# Homo sapiens UBA7 (Ubiquitin-like modifier-activating enzyme 7) (entries 1 to 206 of 413)

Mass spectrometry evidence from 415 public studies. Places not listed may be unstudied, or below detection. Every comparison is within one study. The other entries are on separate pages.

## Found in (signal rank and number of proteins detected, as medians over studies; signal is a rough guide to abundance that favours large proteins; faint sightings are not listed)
* blood platelets	#290 of 2600 (4 studies, 210 to 450)
* platelets	#320 of 3100 (7 studies, 260 to 400)
* skin-derived mast cells	#700 of 4100 (1 study)
* TEX cells	#950 of 6800 (1 study)
* peripheral blood mononuclear cells	#990 of 6100 (4 studies, 360 to 3300)
* vertebra bone marrow	#1000 of 5400 (1 study)
* cultured adipocytes	#1100 of 6000 (1 study)
* bone marrow stromal stem cells	#880 of 3700 (1 study)
* small intestine epithelium	#440 of 890 (1 study)
* AML blasts	#1100 of 5800 (2 studies, 720 to 1600)
* jejunal enterocytes	#1300 of 6200 (1 study)
* mature monocyte-derived dendritic cells (Homo sapiens with human herpesvirus 1)	#1000 of 3800 (1 study)
* skin fibroblasts	#1200 of 4900 (4 studies, 550 to 1500)
* CD34+ hematopoietic stem/progenitor cells	#1400 of 7000 (1 study)
* jejunal mucosa	#1400 of 6400 (1 study)
* carotid artery	#850 of 2200 (1 study)
* mobilized peripheral blood CD34+ cells	#1700 of 8300 (1 study)
* B cells	#1300 of 4900 (2 studies, 880 to 1800)
* tear fluid	#1000 of 2700 (6 studies, 840 to 1200)
* lentoid bodies	#1800 of 8700 (1 study)
* NB4 cells	#1200 of 3800 (1 study)
* bone marrow	#1200 of 3800 (2 studies, 930 to 1500)
* MRC-5 cells	#1500 of 5900 (1 study)
* SD-1 cells	#1500 of 5700 (1 study)
* pericytes	#1600 of 6500 (1 study)
* monocyte-derived mature dendritic cells (Homo sapiens with Human alphaherpesvirus 1)	#1300 of 3900 (1 study)
* THP-1 macrophages	#1400 of 4800 (7 studies, 810 to 2000)
* ML-2 cells	#1600 of 5800 (1 study)
* lung	#1800 of 7300 (4 studies, 1200 to 3000)
* SET-2 cells	#1600 of 5900 (1 study)
* blood neutrophils	#1300 of 4000 (6 studies, 1100 to 1600)
* memory T cells	#1600 of 5500 (1 study)
* lymphoblastoid cells	#1300 of 3600 (2 studies, 1100 to 1400)
* THP-1 cells (Homo sapiens with Semliki Forest virus)	#1500 of 4900 (1 study)
* intestine	#1100 of 2600 (1 study)
* thrombus	#750 of 1200 (1 study)
* dental pulp stem cells	#1400 of 4400 (1 study)
* leukemic stem/progenitor cells	#1900 of 7800 (1 study)
* melanoma	#1900 of 7400 (2 studies, 1500 to 2300)
* macrophages	#1300 of 3600 (2 studies, 1200 to 1400)
* AML cells	#1700 of 5800 (4 studies, 1100 to 2400)
* pericytes (Homo sapiens with Human immunodeficiency virus 1 with Severe acute respiratory syndrome coronavirus 2)	#1800 of 6500 (1 study)
* naive T cells	#1600 of 5400 (1 study)
* synovial membrane	#1900 of 7000 (1 study)
* peripheral blood leukemia cells	#1700 of 5600 (3 studies, 1600 to 2100)
* HFF-1 cells (Homo sapiens with Human betaherpesvirus 5)	#1600 of 5100 (1 study)
* MRC-5 cells (Homo sapiens with Simian adenovirus Y25 with Severe acute respiratory syndrome coronavirus 2)	#1700 of 5900 (1 study)
* induced regulatory T cells	#1300 of 3500 (1 study)
* pericytes (Homo sapiens with Severe acute respiratory syndrome coronavirus 2)	#1800 of 6500 (1 study)
* pelvis bone marrow	#1700 of 5500 (1 study)
* iPSC-derived microglia	#1800 of 6500 (3 studies, 1600 to 2500)
* CD34+ bone marrow cells	#1500 of 4100 (1 study)
* RS4;11 cells	#1800 of 5800 (1 study)
* monocyte-derived macrophages	#1800 of 5700 (7 studies, 1200 to 4000)
* skin mast cells	#1300 of 2900 (1 study)
* pancreatic tumor	#2200 of 8200 (2 studies, 2100 to 2200)
* ocular surface	#960 of 1600 (1 study)
* THP-1 cells	#1700 of 4800 (17 studies, middle half 1300 to 2500)
* OCI-AML5 cells	#1900 of 5900 (1 study)
* synovial fibroblasts	#1900 of 6000 (1 study)
* SCaBER cells	#1800 of 5400 (1 study)
* lung tumor	#1800 of 5700 (4 studies, 1300 to 2100)
* skeletal muscle myotubes	#1400 of 3300 (1 study)
* pelvis	#1800 of 5400 (1 study)
* CD8+ T cell clones	#1300 of 2800 (1 study)
* mature monocyte-derived dendritic cells	#1500 of 3800 (1 study)
* microglia	#2100 of 7200 (1 study)
* vertebra	#1900 of 5700 (1 study)
* cholangiocytes	#2100 of 7500 (1 study)
* low-density neutrophils	#1400 of 3100 (1 study)
* THP-1 macrophages (Homo sapiens with Vaccinia virus)	#2100 of 7200 (1 study)
* neutrophils	#1400 of 3100 (4 studies, 680 to 1700)
* H226 cells	#1400 of 3100 (1 study)
* breast tumor	#1600 of 4100 (5 studies, 680 to 2200)
* adipose tissue mast cells	#1400 of 3000 (1 study)
* nasal secretions	#960 of 1400 (1 study)
* iPSC-derived macrophages	#1900 of 5300 (3 studies, 1300 to 1900)
* monocyte-derived mature dendritic cells	#1600 of 3900 (1 study)
* nasal epithelium ALI culture (Homo sapiens with Severe acute respiratory syndrome coronavirus 2)	#1700 of 4300 (1 study)
* activated CD4+ T cells	#1500 of 3400 (1 study)
* SEM cells	#2400 of 8100 (1 study)
* esophageal epithelium	#1300 of 2500 (1 study)
* esophagus	#2000 of 5800 (3 studies, 1800 to 2700)
* HEL92.1.7 cells	#2000 of 5800 (1 study)
* bronchoalveolar lavage fluid	#1800 of 4600 (1 study)
* exocrine pancreas parenchyma	#2000 of 5900 (1 study)
* carotid atherosclerotic plaque	#1800 of 4400 (1 study)
* valve interstitial cells	#2300 of 7600 (1 study)
* sperm	#2200 of 6800 (2 studies, 1100 to 3300)
* monocytes (Homo sapiens with Zika virus)	#1400 of 2800 (1 study)
* THP-1 cells (Homo sapiens with Mycobacterium marinum)	#1500 of 3100 (1 study)
* peripheral blood AML blasts	#2000 of 5500 (1 study)
* KGN cells	#1700 of 4100 (3 studies, 1200 to 1800)
* monocyte-derived mature dendritic cells (Homo sapiens with Human alphaherpesvirus 2)	#1700 of 3900 (1 study)
* nasal mucosa	#1700 of 4000 (1 study)
* breast	#2100 of 5900 (3 studies, 1400 to 3300)
* ovarian tumor	#2300 of 7300 (3 studies, 1200 to 2900)
* nasal epithelium ALI culture	#1800 of 4300 (1 study)
* A431 cells	#2200 of 6200 (2 studies, 1900 to 2400)
* fibroblasts (Homo sapiens with Murine respirovirus)	#2400 of 7300 (1 study)
* 1BR3-hTERT cells	#2400 of 7400 (1 study)
* monocytes	#1500 of 3000 (3 studies, 980 to 1700)
* CD8+ CAR-T cells	#2200 of 6400 (1 study)
* OCI-AML3 cells	#2000 of 5200 (2 studies)
* GAMG cells	#2300 of 7000 (2 studies, 1800 to 2800)
* occipital artery	#1800 of 4200 (1 study)
* skull bone marrow	#1900 of 4300 (1 study)
* sputum	#1500 of 2600 (1 study)
* pancreatic cancer cell lines	#1700 of 3500 (1 study)
* gingival crevicular fluid (Homo sapiens with microbial community)	#1400 of 2500 (1 study)
* intermediate monocytes	#1900 of 4100 (1 study)
* pancreatic stroma	#2100 of 5300 (1 study)
* A-498 cells	#2500 of 7400 (1 study)
* CD3+ T cells	#1600 of 3100 (1 study)
* peripheral blood leukocytes	#1900 of 4100 (1 study)
* HEL cells	#2200 of 5500 (1 study)
* tonsil	#2100 of 5000 (1 study)
* 3D bone model	#1700 of 3300 (1 study)
* pleura	#2200 of 5500 (1 study)
* mature monocyte-derived dendritic cells (Homo sapiens with human herpesvirus 2)	#1900 of 3800 (1 study)
* CD4+ CAR-T cells	#2100 of 5100 (1 study)
* prostate cancer organoids	#2500 of 7100 (1 study)
* Mono-Mac-6 cells	#2300 of 6000 (1 study)
* NCI-H1975 cells	#2700 of 7900 (1 study)
* meibomian gland carcinoma cells	#1900 of 3800 (1 study)
* circulating osteoprogenitor cells	#1700 of 2900 (1 study)
* urinary bladder	#2100 of 4600 (1 study)
* SW1990 cells	#2600 of 7000 (1 study)
* T cells	#2200 of 4800 (4 studies, 1800 to 2400)
* OCI-AML2 cells	#2300 of 5200 (2 studies, 2000 to 2600)
* SCC13 cells	#2100 of 4400 (1 study)
* dermal fibroblasts	#2400 of 5700 (6 studies, 2000 to 3200)
* cytotrophoblast progenitor cells	#1700 of 2900 (1 study)
* aortic valve	#2000 of 3800 (1 study)
* foreskin fibroblasts	#2700 of 7200 (1 study)
* liver spheroids	#2500 of 5900 (1 study)
* colon mucosa	#2100 of 4200 (3 studies, 1900 to 2800)
* hepatocyte spheroids	#1800 of 3200 (1 study)
* metastatic pancreatic ductal adenocarcinoma tumor	#2700 of 7000 (1 study)
* jejunal enteroids	#2700 of 6700 (1 study)
* gingival fibroblasts (Homo sapiens with Human alphaherpesvirus 1)	#2400 of 5200 (1 study)
* NALM-6 cells	#3000 of 8100 (1 study)
* BT-20 cells	#2600 of 6000 (2 studies, 2300 to 2900)
* IMR-90 cells	#2900 of 7500 (1 study)
* conventional CD4+ T cells	#1800 of 3000 (1 study)
* kidney tubular epithelial cells	#3200 of 9200 (1 study)
* mammary xenograft tumor (Homo sapiens with Mus musculus)	#3000 of 8100 (1 study)
* endometrium	#2100 of 4000 (1 study)
* KG-1a cells	#2600 of 6000 (1 study)
* Kasumi-1 cells	#2200 of 4300 (2 studies, 1800 to 2600)
* coronary artery smooth muscle cells	#2000 of 3600 (2 studies, 1800 to 2300)
* LX-2 cells	#2900 of 7300 (2 studies, 1900 to 3900)
* PL-21 cells	#2600 of 5700 (1 study)
* CD4+ T cells	#3000 of 7700 (2 studies, 1400 to 4600)
* colorectal tumor	#2700 of 6100 (3 studies, 2000 to 2800)
* ileum	#2000 of 3500 (1 study)
* MOLT-16 cells	#2000 of 3400 (1 study)
* pancreas	#2500 of 5400 (2 studies, 2300 to 2700)
* skull	#2500 of 5100 (1 study)
* hepatocytes	#2200 of 4100 (5 studies, 2000 to 3100)
* hepatic stellate cells	#2800 of 6400 (1 study)
* bone marrow mesenchymal stromal cells	#2600 of 5800 (1 study)
* EOL-1 cells	#2700 of 5900 (1 study)
* LOUCY cells	#2100 of 3600 (1 study)
* liver	#2400 of 4900 (15 studies, middle half 1700 to 3000)
* CD4+CCR6+ T cells	#2500 of 5000 (1 study)
* MEG-01 cells	#3000 of 7300 (2 studies, 1000 to 5100)
* U-87 MG cells	#2600 of 5200 (4 studies, 78 to 5400)
* H4 cells	#2600 of 5100 (1 study)
* spleen	#2000 of 3200 (1 study)
* adrenal gland	#3000 of 6900 (2 studies, 2400 to 3600)
* KG-1 cells	#2800 of 6000 (1 study)
* liver metastasis	#3000 of 7000 (1 study)
* Hs 578T cells	#2700 of 5600 (2 studies, 2300 to 3200)
* tumor	#2900 of 6200 (1 study)
* cancer-associated fibroblasts	#3000 of 6700 (2 studies, 1700 to 4400)
* colon goblet cells	#3000 of 6800 (1 study)
* mesangial cells	#3100 of 6800 (1 study)
* glioblastoma cells	#3100 of 7200 (3 studies, 2800 to 3400)
* fibroblasts	#3200 of 7300 (3 studies, 2400 to 4700)
* HFFF-TERT fibroblasts (Homo sapiens with human cytomegalovirus)	#2800 of 5800 (1 study)
* DAOY cells	#3100 of 7000 (1 study)
* thyroid gland	#2400 of 4100 (2 studies, 2100 to 2700)
* colorectal adenoma	#3000 of 6300 (2 studies, 2900 to 3100)
* OCI-Ly1 cells	#3400 of 7900 (1 study)
* regulatory T cells	#2100 of 3100 (1 study)
* placenta barrier model	#3200 of 7000 (1 study)
* KURAMOCHI cells	#2700 of 5100 (1 study)
* intestinal organoid monolayers (Homo sapiens with microbial community)	#3000 of 6300 (1 study)
* SK-MEL-2 cells	#3400 of 8000 (1 study)
* ovarian carcinoma	#2500 of 4400 (1 study)
* MM6 cells	#3000 of 5900 (1 study)
* bone marrow plasma cells	#3000 of 5900 (1 study)
* kidney	#2900 of 5400 (2 studies, 2700 to 3000)
* intestinal epithelial cell monolayers	#2900 of 5500 (1 study)
* ME-1 cells	#3000 of 5800 (1 study)
* bone marrow mesenchymal progenitor cells	#2300 of 3500 (1 study)
* skin	#2700 of 4700 (3 studies, 1900 to 2900)
* kidney cortex	#3100 of 6200 (1 study)
* organotypic epidermis	#3200 of 6700 (1 study)
* MDA-MB-468 cells	#4100 of 11000 (1 study)
* mesenchymal stem cells	#3400 of 7200 (2 studies, 3300 to 3500)
* pancreatic neuroendocrine neoplasm	#3300 of 7000 (1 study)
* primary hepatocytes	#3000 of 5400 (2 studies, 2300 to 3600)
* bone marrow mesenchymal stem cells	#2500 of 4000 (1 study)
* OKF6/TERT1 cells	#2600 of 4100 (1 study)